**Ppil3 Peptidyl-prolyl cis-trans isomerase-like 3, Mus musculus**

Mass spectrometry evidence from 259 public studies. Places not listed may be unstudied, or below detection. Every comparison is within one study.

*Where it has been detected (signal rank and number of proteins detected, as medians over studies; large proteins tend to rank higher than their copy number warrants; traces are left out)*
- B16-F10 cells — no. 1600 of 7400 (1 study)
- pluripotent stem cells — no. 1800 of 7000 (1 study)
- Pfa1 cells — no. 1600 of 4100 (1 study)
- Hoxb8 progenitor cells — no. 1800 of 4800 (1 study)
- pre-B cells — no. 1400 of 3000 (2 studies, 1200 to 1700)
- CD8+ T cells — no. 2200 of 6600 (13 studies, middle half 1900 to 2600)
- Hepa 1-6 cells — no. 2100 of 6100 (2 studies, 2100 to 2200)
- preCFU-E bone marrow progenitors — no. 1800 of 4400 (1 study)
- E0771 cells — no. 2100 of 6000 (1 study)
- hepatoma cells — no. 2600 of 8600 (1 study)
- preMegE bone marrow progenitors — no. 1900 of 4200 (1 study)
- peritoneal macrophages — no. 2600 of 6800 (1 study)
- CD4+ T cells — no. 2700 of 7100 (7 studies, 2000 to 3900)
- pancreatic cancer cells — no. 2700 of 7100 (1 study)
- spermatogonia — no. 2500 of 5900 (2 studies, 2200 to 2800)
- spleen T cells — no. 1900 of 3300 (1 study)
- small cell lung cancer cells — no. 2500 of 5700 (1 study)
- natural killer cells — no. 2200 of 4600 (2 studies, 2000 to 2500)
- mammary tumor cells — no. 1700 of 2700 (1 study)
- retinal progenitor cells — no. 2300 of 4700 (1 study)
- immortalized bone marrow-derived macrophages — no. 2300 of 4800 (4 studies, 2200 to 3200)
- blood progenitor cells — no. 3100 of 8300 (1 study)
- microglia — no. 2800 of 6700 (4 studies, 2100 to 3900)
- dentate gyrus granule cell layer — no. 2100 of 3700 (1 study)
- mIMCD-3 cells — no. 2500 of 5100 (2 studies, 2400 to 2500)
- spinal cord neural stem cells — no. 2500 of 5400 (1 study)
- thymus — no. 3100 of 7900 (2 studies, 2700 to 3500)
- B cells — no. 2900 of 6800 (2 studies, 2600 to 3200)
- muscle satellite cells — no. 1800 of 2700 (1 study)
- T cells — no. 2900 of 6800 (2 studies, 2600 to 3200)
- cortical neurons — no. 2800 of 6000 (3 studies, 2400 to 4100)
- γδT17 cells — no. 2800 of 6100 (1 study)
- N9 microglia — no. 2800 of 6300 (1 study)
- activated B cells — no. 3200 of 7800 (2 studies, 2400 to 4000)
- hematopoietic progenitor cells — no. 2900 of 6600 (1 study)
- C2C12 myotubes — no. 2600 of 5300 (2 studies, 1500 to 3800)
- AML12 cells — no. 2700 of 5600 (2 studies, 2400 to 3000)
- BV-2 cells — no. 2900 of 6200 (3 studies, 1400 to 3100)
- spermatocytes — no. 3100 of 7000 (1 study)
- embryonic fibroblasts — no. 3000 of 6400 (17 studies, middle half 2600 to 3200)
- naive CD8+ T cells — no. 2400 of 4300 (1 study)
- Th2 cells — no. 3200 of 7100 (1 study)
- round spermatids — no. 3200 of 7000 (1 study)
- cytotoxic T cells — no. 3100 of 6600 (5 studies, 2200 to 3300)
- lymph node T cells — no. 3200 of 7000 (1 study)
- Hoxb8-derived macrophages — no. 2700 of 5100 (2 studies, 2700 to 2800)
- embryonic stem cells — no. 2700 of 5100 (22 studies, middle half 2100 to 3200)
- NSC-34 cells — no. 3000 of 6300 (1 study)
- neocortex — no. 2700 of 5100 (1 study)
- embryo head — no. 3300 of 7400 (1 study)
- C2C12 cells — no. 3000 of 6100 (2 studies, 2100 to 3900)
- MutuDC cells — no. 3100 of 6400 (1 study)
- NIH-3T3 cells — no. 3200 of 6800 (3 studies, 2300 to 3500)
- spinal cord stem cell cultures — no. 2700 of 4900 (1 study)
- spleen B cells — no. 3000 of 5900 (2 studies, 2700 to 3300)
- J774A.1 cells — no. 3000 of 5900 (1 study)
- lens — no. 2200 of 3200 (1 study)
- alveolar macrophages — no. 2500 of 4000 (1 study)
- cultured microglia — no. 3300 of 7000 (1 study)
- mini-oocytes — no. 3100 of 6000 (1 study)
- gonadal adipose tissue — no. 3200 of 6400 (1 study)
- large intestine — no. 3400 of 7300 (1 study)
- spleen — no. 3600 of 7800 (8 studies, middle half 3400 to 3900)
- astrocytes — no. 3300 of 6800 (2 studies, 2500 to 4100)
- hepatocytes — no. 3400 of 7100 (2 studies, 2600 to 4200)
- hippocampal graft (Homo sapiens with Mus musculus) — no. 3600 of 7600 (1 study)
- peritoneal mast cells — no. 2800 of 4700 (1 study)
- IMG microglial cells — no. 3600 of 7700 (2 studies, 3200 to 4000)
- gastruloids — no. 2900 of 5000 (1 study)
- blastocyst — no. 2700 of 4300 (2 studies, 2600 to 2800)
- embryonic cerebral cortex — no. 3200 of 6200 (2 studies, 2200 to 4200)
- cortical astrocytes — no. 3300 of 6500 (1 study)
- glomerulus — no. 3600 of 7400 (2 studies, 2600 to 4500)
- bone marrow — no. 3700 of 7600 (2 studies, 3300 to 4000)
- testis — no. 3900 of 8400 (3 studies, 3000 to 5300)
- somites — no. 3700 of 7500 (1 study)
- ovary — no. 3500 of 6900 (2 studies, 3500 to 3600)
- head — no. 3200 of 5800 (1 study)
- marginal zone B cells — no. 3000 of 4900 (1 study)
- splenic marginal zone B cells — no. 3000 of 4900 (1 study)
- T-cell blasts — no. 2700 of 4100 (1 study)
- small intestine — no. 3400 of 6000 (2 studies, 2100 to 4600)
- hippocampal neurons — no. 3900 of 8000 (1 study)
- Ba/F3 cells — no. 3300 of 5700 (1 study)
- MIN6 cells — no. 4000 of 8300 (1 study)
- lung fibroblasts — no. 3700 of 7100 (1 study)
- cerebellum — no. 3600 of 6600 (3 studies, 3500 to 4900)
- fibroblasts — no. 4000 of 7900 (1 study)
- lung neutrophils — no. 2900 of 4200 (1 study)
- activated splenocytes — no. 3200 of 5000 (1 study)
- muscle stem cells — no. 3400 of 5900 (2 studies, 3300 to 3500)
- neuroblastoma tumor — no. 4000 of 8200 (2 studies, 4000 to 4100)
- colon epithelium (Mus musculus with Citrobacter rodentium) — no. 3600 of 6300 (1 study)
- bone marrow pro/pre-B cells — no. 2900 of 4200 (1 study)
- embryo — no. 3400 of 5700 (1 study)
- RAW264.7 cells — no. 3300 of 5300 (3 studies, 1400 to 3600)
- splenic red pulp macrophages — no. 3600 of 6400 (1 study)
- B16 cells — no. 3400 of 5600 (1 study)
- liver — no. 3900 of 7400 (10 studies, middle half 3300 to 4900)
- lung adenocarcinoma cells — no. 3400 of 5500 (1 study)
- peritoneal exudate cells — no. 3200 of 4700 (1 study)
- pancreatic epithelial cells — no. 3400 of 5400 (1 study)
- immortalized macrophages — no. 3200 of 4900 (1 study)
- lung — no. 3800 of 6800 (6 studies, 3200 to 5700)
- anterior presomitic mesoderm — no. 4000 of 7500 (1 study)
- LLC cells — no. 3400 of 5500 (1 study)
- cardiac outflow tract — no. 3700 of 6200 (1 study)
- BMA3.1A7 cells — no. 3500 of 5500 (1 study)
- bone marrow-derived macrophages — no. 3700 of 6300 (5 studies, 3400 to 4600)
- bEnd.3 cells — no. 3500 of 5600 (1 study)
- neural stem cells — no. 3700 of 6000 (2 studies, 1500 to 5900)
- subcutaneous white adipose tissue — no. 4000 of 7100 (2 studies, 3500 to 4600)
- mast cells — no. 3900 of 6600 (1 study)
- LM3 cells — no. 3600 of 5800 (1 study)
- sciatic nerve — no. 3600 of 5800 (2 studies, 2400 to 4900)
- preosteoclasts — no. 3600 of 5600 (1 study)
- Neuro-2a cells — no. 4100 of 7200 (2 studies, 4000 to 4300)
- pericytes — no. 3400 of 5000 (1 study)
- primary myoblasts — no. 3800 of 6000 (1 study)
- midbrain — no. 3500 of 5100 (1 study)
- forebrain — no. 4300 of 7600 (1 study)
- ML-1 cells — no. 4100 of 7000 (1 study)
- MH22a cells — no. 4000 of 6300 (1 study)
- kidney — no. 4200 of 6800 (7 studies, 2100 to 6200)
- colon — no. 4900 of 9400 (2 studies, 4100 to 5700)
- retina — no. 4000 of 5900 (4 studies, 2900 to 4900)
- kidney glomerulus — no. 4800 of 8800 (1 study)
- posterior presomitic mesoderm — no. 4400 of 7400 (1 study)
- liver sinusoidal endothelial cells — no. 4200 of 6500 (1 study)
- colon epithelial cells — no. 4300 of 6800 (3 studies, 2500 to 4500)
- glomeruli — no. 5200 of 9700 (1 study)
- brain — no. 4600 of 7500 (9 studies, middle half 4100 to 5400)
- stomach — no. 4800 of 7700 (2 studies, 4000 to 5500)
- bone marrow inflammatory monocytes — no. 4400 of 6700 (1 study)
- hypothalamus — no. 4500 of 6700 (4 studies, 4200 to 4800)
- spinal cord macrophages — no. 5000 of 8400 (1 study)
- hippocampus — no. 4500 of 6700 (5 studies, 3300 to 5000)
- podocytes — no. 4800 of 7400 (1 study)
- intestine — no. 5000 of 7800 (2 studies, 4800 to 5100)
- pancreas — no. 4900 of 7400 (2 studies, 4400 to 5500)
- thoracic aorta — no. 5100 of 7900 (1 study)
- gonadal white adipocytes — no. 5000 of 7600 (1 study)
- intestinal epithelial cells — no. 5000 of 7300 (1 study)
- cerebral cortex — no. 5200 of 7900 (2 studies, 4900 to 5500)
- thalamus — no. 5700 of 8800 (1 study)
- dorsal root ganglion — no. 5700 of 8800 (2 studies, 5500 to 6000)

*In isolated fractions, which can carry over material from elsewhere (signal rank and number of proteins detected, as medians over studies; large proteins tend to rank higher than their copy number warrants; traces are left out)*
- brain, pericentric heterochromatin — no. 820 of 2800 (1 study)
- embryonic stem cells, nucleus — no. 1900 of 6700 (1 study)
- bone marrow, membranes — no. 2700 of 8900 (1 study)

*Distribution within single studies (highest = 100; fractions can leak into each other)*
- small intestine 100, gonadal adipose tissue 60, bone marrow 59, large intestine 56, down to stomach 44

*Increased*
- LPS + IL-4 stimulation vs naive [primary B cells from mouse lymph nodes, activated in culture]: 1.5x (n=3)
- activated vs naive [primary B cells from mouse lymph nodes]: 1.8x (n=3)
- anti-CD40 (40 h) vs naive [B cells purified from lymph nodes of adult C57BL/6 mice]: 2.7x (n=3)
- anti-CD40 + IL-4 (40 h) vs naive [B cells purified from lymph nodes of adult C57BL/6 mice]: 2.6x (n=3)
- anti-IgM + anti-CD40 + IL-4 (40 h) vs naive [B cells purified from lymph nodes of adult C57BL/6 mice]: 2.5x (n=3)
- anti-IgM + IL-4 (40 h) vs naive [B cells purified from lymph nodes of adult C57BL/6 mice]: 3.1x (n=3)
- blastocyst vs full-grown oocyte [blastocysts from C57BL/6J female x PWK/PhJ male mice, cultured in vitro from 8-cell embryos vs full-grown oocytes of C57BL/6J female mice]: quantified only in Blastocyst (n=2)
- serum/LIF steady state vs 2iL ground state [mouse E14Tg2a embryonic stem cells]: 1.7x (n=3)
- 48 h vs 0 h [mouse embryonic stem cell-derived gastruloids]: 1.6x (n=3)
- hepatocyte Tsc1 knockout with RagA GTP vs wild type [livers of adult female mice after 24 h fasting]: 1.4x (n=4)
- liver-specific Lonp1 knockout vs wild type [liver of mice]: 1.5x (n=3)
- 32 °C vs 37 °C, both in 350 mOsm/l medium [quiescent primary lung fibroblasts from mice, grown to confluence in culture]: 1.7x (n=2)
- 4F mini-oocytes (day 21) vs in vivo fully grown oocytes [oocyte-like cells (mini-oocytes) induced in culture from mouse embryonic stem cells vs fully grown oocytes collected from ovaries of mice]: 1.7x (n=3)
- cerulein-induced acute pancreatitis vs sham [pancreas of mice]: 1.6x (n=6)

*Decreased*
- Myc knockout vs control [splenic follicular B cells from mice, sorted and activated in culture with anti-IgM and IL-4 for 24 h]: 1.5x (n=3)
- Compound 27 Elovl1 inhibitor (7 days) vs vehicle [membrane fraction of bone marrow cells from INR leukemic mice co-cultured with bone marrow endothelial cells]: 1.7x (n=3)
- CHIR99021 only (PD0325901 withdrawn) for 1 day vs 2iL [mouse E14Tg2a embryonic stem cells]: 2.1x (n=3)
- 6-AN/Cys@ZIF-8 (24 h) vs untreated [mouse Hepa1-6 hepatoma cells]: 1.7x (n=4)
- day 4 neutrophils vs day 0 progenitors, control cells [neutrophils differentiated from mouse Hoxb8 cells for 4 days vs mouse Hoxb8 cell-derived progenitors, before differentiation]: 1.7x (n=3)
- 4 weeks vs 1 week of age [kidney of C57BL/6J mice]: 1.6x (n=10)
- ERK inhibitor (24 h) vs DMSO [primary myoblasts isolated from mouse gastrocnemius muscle and expanded in culture]: 2.4x (n=3)
- round spermatids vs late diplotene spermatocytes [sorted male germ cells from mouse testis]: 1.7x (n=3)

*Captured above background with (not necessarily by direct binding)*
- anti-SUZ12 IP vs IgG control IP [immunoprecipitations from nuclear extracts of mouse E14 embryonic stem cells]: quantified only in SUZ12 WT (n=3)
- anti-JARID2 IP vs IgG control IP [immunoprecipitations from nuclear extracts of mouse E14 embryonic stem cells]: quantified only in JARID2 WT (n=3)
- BIN1 isoform 1-TurboID vs cytosolic TurboID proximity labeling [streptavidin pull-downs of TurboID-biotinylated proteins from hippocampus-cortex of adult C57BL/6J mice expressing TurboID in neurons after 5 days of biotin in drinking water]: 2.4x (n=9)

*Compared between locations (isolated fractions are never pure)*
- kidney vs liver, ZT4 [Mus musculus nuclear extract]: 1.5x higher (n=3)